# PF3D7_0321900 (Cyclic amine resistance locus protein) in Plasmodium falciparum

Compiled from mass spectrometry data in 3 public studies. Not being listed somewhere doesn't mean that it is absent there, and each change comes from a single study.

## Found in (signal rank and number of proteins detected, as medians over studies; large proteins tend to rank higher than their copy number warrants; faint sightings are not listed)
cultured cells | #2400 of 3800 (2 studies, 2300 to 2500)
gametocytes | #2900 of 4700 (1 study)

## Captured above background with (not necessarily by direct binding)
rapalog-induced miniTurbo recruitment to PfVAP vs no rapalog — streptavidin pull-downs from Plasmodium falciparum 3D7 blood-stage parasites expressing 2xFKBP-PfVAP and FRB-miniTurbo — 2.1x (n=3)